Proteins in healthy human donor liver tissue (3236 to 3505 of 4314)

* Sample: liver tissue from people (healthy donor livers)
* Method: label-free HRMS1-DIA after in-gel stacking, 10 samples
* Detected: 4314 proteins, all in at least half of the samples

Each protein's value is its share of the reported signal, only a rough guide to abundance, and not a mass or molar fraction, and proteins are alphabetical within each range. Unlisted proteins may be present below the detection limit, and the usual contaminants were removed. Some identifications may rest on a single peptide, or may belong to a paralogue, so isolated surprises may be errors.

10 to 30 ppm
* ABLIM3 – Actin-binding LIM protein 3
* ARFGEF1 – Brefeldin A-inhibited guanine nucleotide-exchange protein 1
* CKAP5 – Cytoskeleton-associated protein 5
* COPG2 – Coatomer subunit gamma-2
* CYB5R2 – NADH-cytochrome b5 reductase 2
* EDEM3 – ER degradation-enhancing alpha-mannosidase-like protein 3
* FAM185A – Protein FAM185A
* FRG1 – Protein FRG1
* FXR2 – RNA-binding protein FXR2
* GLA – Alpha-galactosidase A
* GLRX5 – Glutaredoxin-related protein 5, mitochondrial
* HCLS1 – Hematopoietic lineage cell-specific protein
* HSPA13 – Heat shock 70 kDa protein 13
* HTATSF1 – 17S U2 SnRNP complex component HTATSF1
* IGHV3-72 – Immunoglobulin heavy variable 3-72
* IK – Protein Red
* IMP3 – U3 small nucleolar ribonucleoprotein protein IMP3
* INF2 – Inverted formin-2
* JTB – Protein JTB
* METAP2 – Methionine aminopeptidase 2
* MRPL55 – Large ribosomal subunit protein mL55
* MRPS23 – Small ribosomal subunit protein mS23
* MRRF – Ribosome-recycling factor, mitochondrial
* MTPAP – Poly(A) RNA polymerase, mitochondrial
* NAA10 – N-alpha-acetyltransferase 10
* NAT10 – RNA cytidine acetyltransferase
* NMD3 – 60S ribosomal export protein NMD3
* OAS1 – 2'-5'-oligoadenylate synthase 1
* OS9 – Protein OS-9
* OSGEPL1 – tRNA N6-adenosine threonylcarbamoyltransferase, mitochondrial
* OTUD6B – Deubiquitinase OTUD6B
* PEX16 – Peroxisomal membrane protein PEX16
* PEX5 – Peroxisomal targeting signal 1 receptor
* PKN2 – Serine/threonine-protein kinase N2
* PROCR – Endothelial protein C receptor
* PRPSAP2 – Phosphoribosyl pyrophosphate synthase-associated protein 2
* SCFD2 – Sec1 family domain-containing protein 2
* SCYL3 – Protein-associating with the carboxyl-terminal domain of ezrin
* SH3GLB1 – Endophilin-B1
* SLC25A16 – Solute carrier family 25 member 16
* SLC38A2 – Sodium-coupled neutral amino acid symporter 2
* SLC39A7 – Zinc transporter SLC39A7
* SLFN5 – Schlafen family member 5
* SP100 – Nuclear autoantigen Sp-100
* STK25/STK26/STK24 – Serine/threonine-protein kinase 25
* STRIP1 – Striatin-interacting protein 1
* SUPT16H – FACT complex subunit SPT16
* TAP2 – Antigen peptide transporter 2
* TBCEL – Tubulin-specific chaperone cofactor E-like protein
* TFB2M – Dimethyladenosine transferase 2, mitochondrial
* TFCP2/UBP1 – Alpha-globin transcription factor CP2
* TRIP12 – E3 ubiquitin-protein ligase TRIP12
* UBE2G2 – Ubiquitin-conjugating enzyme E2 G2
* XPOT – Exportin-T
* YIF1B – Protein YIF1B

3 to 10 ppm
* ABCB1 – ATP-dependent translocase ABCB1
* ABHD4 – (Lyso)-N-acylphosphatidylethanolamine lipase
* ABRAXAS2 – BRISC complex subunit Abraxas 2
* AFG2A – ATPase family gene 2 protein homolog A
* AGPAT1 – 1-acyl-sn-glycerol-3-phosphate acyltransferase alpha
* AKAP12 – A-kinase anchor protein 12
* AKAP8L – A-kinase anchor protein 8-like
* AKTIP – AKT-interacting protein
* ALDH1A3 – Retinaldehyde dehydrogenase 3
* ALG12 – Dol-P-Man:Man(7)GlcNAc(2)-PP-Dol alpha-1,6-mannosyltransferase
* ANG – Angiogenin
* ANGPTL6 – Angiopoietin-related protein 6
* ANXA13 – Annexin A13
* ARFGAP3 – ADP-ribosylation factor GTPase-activating protein 3
* ARGLU1 – Arginine and glutamate-rich protein 1
* ARIH2 – E3 ubiquitin-protein ligase ARIH2
* ARPIN – Arpin
* ATP6V0A1 – V-type proton ATPase 116 kDa subunit a 1
* ATP7B – Copper-transporting ATPase 2
* ATXN2L – Ataxin-2-like protein
* BUD31 – Protein BUD31 homolog
* BZW2 – eIF5-mimic protein 1
* CARD19 – Caspase recruitment domain-containing protein 19
* CASP1 – Caspase-1
* CCDC6 – Coiled-coil domain-containing protein 6
* CD63 – CD63 antigen
* CDC42EP4 – Cdc42 effector protein 4
* CDK5RAP1 – Mitochondrial tRNA methylthiotransferase CDK5RAP1
* CGN – Cingulin
* CHM – Rab proteins geranylgeranyltransferase component A 1
* CLTA – Clathrin light chain A
* COL4A2 – Collagen alpha-2(IV) chain
* COX7A2L – Cytochrome c oxidase subunit 7A2-like, mitochondrial
* CPSF1 – Cleavage and polyadenylation specificity factor subunit 1
* CSTF1 – Cleavage stimulation factor subunit 1
* CUTC – Copper homeostasis protein cutC homolog
* CYP39A1 – 24-hydroxycholesterol 7-alpha-hydroxylase
* CYTH3/CYTH1/CYTH2 – Cytohesin-3
* DCAKD – Dephospho-CoA kinase domain-containing protein
* DIS3 – Exosome complex exonuclease RRP44
* DNAJC1 – DnaJ homolog subfamily C member 1
* DNAJC8 – DnaJ homolog subfamily C member 8
* DNASE2 – Deoxyribonuclease-2-alpha
* ECE1 – Endothelin-converting enzyme 1
* EDC4 – Enhancer of mRNA-decapping protein 4
* EPN1 – Epsin-1
* ERGIC2 – Endoplasmic reticulum-Golgi intermediate compartment protein 2
* ETNPPL – Ethanolamine-phosphate phospho-lyase
* EXOC7 – Exocyst complex component 7
* FAM111A – Serine protease FAM111A
* FAM8A1 – Protein FAM8A1
* FBXO2 – F-box only protein 2
* FCGR2B/FCGR2C – Low affinity immunoglobulin gamma Fc region receptor II-b
* FHIT – Bis(5'-adenosyl)-triphosphatase
* FIP1L1 – Pre-mRNA 3'-end-processing factor FIP1
* FNDC3B – Fibronectin type III domain-containing protein 3B
* GAK – Cyclin-G-associated kinase
* GARIN2 – Golgi-associated RAB2 interactor protein 2
* GAS2 – Growth arrest-specific protein 2
* GCH1 – GTP cyclohydrolase 1
* GET4 – Golgi to ER traffic protein 4 homolog
* GIMAP5 – GTPase IMAP family member 5
* GNAI1 – Guanine nucleotide-binding protein G(i) subunit alpha-1
* GNPAT – Dihydroxyacetone phosphate acyltransferase
* GOLGA2 – Golgin subfamily A member 2
* GRAMD4 – GRAM domain-containing protein 4
* HIGD1A – HIG1 domain family member 1A, mitochondrial
* HSPB6 – Heat shock protein beta-6
* IFI16 – Gamma-interferon-inducible protein 16
* IFIT3 – Interferon-induced protein with tetratricopeptide repeats 3
* IGHG4 – Immunoglobulin heavy constant gamma 4
* IL33 – Interleukin-33
* INTS1 – Integrator complex subunit 1
* INTS3 – Integrator complex subunit 3
* INTS5 – Integrator complex subunit 5
* IPO9 – Importin-9
* ITCH – E3 ubiquitin-protein ligase Itchy homolog
* ITGAV – Integrin alpha-V
* ITIH3 – Inter-alpha-trypsin inhibitor heavy chain H3
* ITSN2 – Intersectin-2
* JAK1 – Tyrosine-protein kinase JAK1
* KANK2 – KN motif and ankyrin repeat domain-containing protein 2
* KDM1A – Lysine-specific histone demethylase 1A
* LAMB2 – Laminin subunit beta-2
* LAMC1 – Laminin subunit gamma-1
* LIMD1 – LIM domain-containing protein 1
* LIN7C – Protein lin-7 homolog C
* LRG1 – Leucine-rich alpha-2-glycoprotein
* LRPAP1 – Alpha-2-macroglobulin receptor-associated protein
* LYN – Tyrosine-protein kinase Lyn
* LYRM7 – Complex III assembly factor LYRM7
* MAPK3 – Mitogen-activated protein kinase 3
* MARCKS – Myristoylated alanine-rich C-kinase substrate
* MASP1 – Mannan-binding lectin serine protease 1
* MBLAC2 – Acyl-coenzyme A thioesterase MBLAC2
* MCM5 – DNA replication licensing factor MCM5
* MECP2 – Methyl-CpG-binding protein 2
* MOB1A – MOB kinase activator 1A
* MPHOSPH8 – M-phase phosphoprotein 8
* MPRIP – Myosin phosphatase Rho-interacting protein
* MRFAP1L2 – MORF4 family associated protein 1 like 2
* MRPL18 – Large ribosomal subunit protein uL18m
* MRPS25 – Small ribosomal subunit protein mS25
* MT1X – Metallothionein-1X
* MTMR10 – Myotubularin-related protein 10
* MYD88 – Myeloid differentiation primary response protein MyD88
* NADSYN1 – Glutamine-dependent NAD(+) synthetase
* NAGLU – Alpha-N-acetylglucosaminidase
* NAT2 – Arylamine N-acetyltransferase 2
* NDUFAF6 – NADH dehydrogenase (ubiquinone) complex I, assembly factor 6
* NEU1 – Sialidase-1
* NHLRC2 – NHL repeat-containing protein 2
* NIFK – MKI67 FHA domain-interacting nucleolar phosphoprotein
* NMRK1 – Nicotinamide riboside kinase 1
* NOC3L – Nucleolar complex protein 3 homolog
* NOL6 – Nucleolar protein 6
* NOMO3/NOMO2 – BOS complex subunit NOMO3
* NUDT19 – Acyl-coenzyme A diphosphatase NUDT19
* NUDT2 – Bis(5'-nucleosyl)-tetraphosphatase [asymmetrical]
* NUMA1 – Nuclear mitotic apparatus protein 1
* NUP214 – Nuclear pore complex protein Nup214
* NUP93 – Nuclear pore complex protein Nup93
* OAS3 – 2'-5'-oligoadenylate synthase 3
* OSBPL8 – Oxysterol-binding protein-related protein 8
* OXR1 – Oxidation resistance protein 1
* PAAF1 – Proteasomal ATPase-associated factor 1
* PAK1 – Serine/threonine-protein kinase PAK 1
* PAPOLA – Poly(A) polymerase alpha
* PARP10 – Protein mono-ADP-ribosyltransferase PARP10
* PARP4 – Protein mono-ADP-ribosyltransferase PARP4
* PDCD11 – Protein RRP5 homolog
* PDS5B – Sister chromatid cohesion protein PDS5 homolog B
* PEX12 – Peroxisome assembly protein 12
* PHLDB2 – Pleckstrin homology-like domain family B member 2
* PIP4K2B – Phosphatidylinositol 5-phosphate 4-kinase type-2 beta
* PLCB3 – 1-phosphatidylinositol 4,5-bisphosphate phosphodiesterase beta-3
* PLEKHA7 – Pleckstrin homology domain-containing family A member 7
* PLEKHO2 – Pleckstrin homology domain-containing family O member 2
* PLIN4 – Perilipin-4
* PLOD2 – Procollagen-lysine,2-oxoglutarate 5-dioxygenase 2
* PNN – Pinin
* PNO1 – RNA-binding protein PNO1
* POLR2H – DNA-directed RNA polymerases I, II, and III subunit RPABC3
* POP1 – Ribonucleases P/MRP protein subunit POP1
* PPFIA1 – Liprin-alpha-1
* PPIE – Peptidyl-prolyl cis-trans isomerase E
* PPM1G – Protein phosphatase 1G
* PPP2R5A – Serine/threonine-protein phosphatase 2A 56 kDa regulatory subunit alpha isoform
* PPP2R5C – Serine/threonine-protein phosphatase 2A 56 kDa regulatory subunit gamma isoform
* PRKAA2 – 5'-AMP-activated protein kinase catalytic subunit alpha-2
* PRKCB – Protein kinase C beta type
* PRORP – Mitochondrial ribonuclease P catalytic subunit
* PRPF6 – Pre-mRNA-processing factor 6
* PYCARD – Apoptosis-associated speck-like protein containing a CARD
* RABEPK – Rab9 effector protein with kelch motifs
* RBM15 – RNA-binding protein 15
* RCC1L – RCC1-like G exchanging factor-like protein
* RCC2 – Protein RCC2
* RFT1 – Man(5)GlcNAc(2)-PP-dolichol translocation protein RFT1
* RFTN1 – Raftlin
* RICTOR – Rapamycin-insensitive companion of mTOR
* RNPS1 – RNA-binding protein with serine-rich domain 1
* RPL36AL – Ribosomal protein eL42-like
* RPP30 – Ribonuclease P protein subunit p30
* RRM2 – Ribonucleoside-diphosphate reductase subunit M2
* RRM2B – Ribonucleoside-diphosphate reductase subunit M2 B
* S100A12 – Protein S100-A12
* SERBP1 – SERPINE1 mRNA-binding protein 1
* SERPINA6 – Corticosteroid-binding globulin
* SGK2 – Serine/threonine-protein kinase Sgk2
* SGSH – N-sulphoglucosamine sulphohydrolase
* SH3GLB2 – Endophilin-B2
* SLC27A1 – Long-chain fatty acid transport protein 1
* SLC27A3 – Long-chain fatty acid transport protein 3
* SLC27A4 – Long-chain fatty acid transport protein 4
* SLC35F6 – Solute carrier family 35 member F6
* SLC44A2 – Choline transporter-like protein 2
* SMARCB1 – SWI/SNF-related matrix-associated actin-dependent regulator of chromatin subfamily B member 1
* SMIM7 – Small integral membrane protein 7
* SMPD1 – Sphingomyelin phosphodiesterase
* SNAP29 – Synaptosomal-associated protein 29
* SNRPC – U1 small nuclear ribonucleoprotein C
* SNW1 – SNW domain-containing protein 1
* SPNS1 – Protein spinster homolog 1
* SPOUT1 – 28S rRNA (uridine-N(3))-methyltransferase
* SPTBN4 – Spectrin beta chain, non-erythrocytic 4
* STX4 – Syntaxin-4
* SUPT5H – Transcription elongation factor SPT5
* SWAP70 – Switch-associated protein 70
* TAP1 – Antigen peptide transporter 1
* TBCE – Tubulin-specific chaperone E
* TCAF1 – TRPM8 channel-associated factor 1
* TCERG1 – Transcription elongation regulator 1
* TDO2 – Tryptophan 2,3-dioxygenase
* TES – Testin
* TEX10 – Testis-expressed protein 10
* TGFB1I1 – Transforming growth factor beta-1-induced transcript 1 protein
* TMEM177 – Transmembrane protein 177
* TMEM245 – Transmembrane protein 245
* TMEM50B – Transmembrane protein 50B
* TMEM63A – Mechanosensitive cation channel TMEM63A
* TRAPPC11 – Trafficking protein particle complex subunit 11
* TRAPPC8 – Trafficking protein particle complex subunit 8
* TRIP6 – Thyroid receptor-interacting protein 6
* TRMT11 – tRNA (guanine(10)-N(2))-methyltransferase TRMT11
* TSR1 – Pre-rRNA-processing protein TSR1 homolog
* UBE2O – (E3-independent) E2 ubiquitin-conjugating enzyme
* UNC119B – Protein unc-119 homolog B
* USP21 – Ubiquitin carboxyl-terminal hydrolase 21
* WDR12 – Ribosome biogenesis protein WDR12
* WDR3 – WD repeat-containing protein 3
* WDR36 – WD repeat-containing protein 36
* WDR43 – WD repeat-containing protein 43
* WWOX – WW domain-containing oxidoreductase
* ZW10 – Centromere/kinetochore protein zw10 homolog